# At4g21280 16 kDa subunit of oxygen evolving system of photosystem II, Arabidopsis thaliana [A0A178UY46]

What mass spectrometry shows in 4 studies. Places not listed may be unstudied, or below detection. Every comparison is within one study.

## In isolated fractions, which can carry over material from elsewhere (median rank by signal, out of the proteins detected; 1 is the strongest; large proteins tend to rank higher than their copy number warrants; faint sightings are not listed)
* leaf, chloroplasts [rank 24 of 1400 (1 study)]
* thylakoid, grana [rank 31 of 240 (1 study)]
* leaf, plasmodesmata [rank 43 of 150 (1 study)]
* cotyledon, soluble fraction [rank 480 of 1800 (1 study)]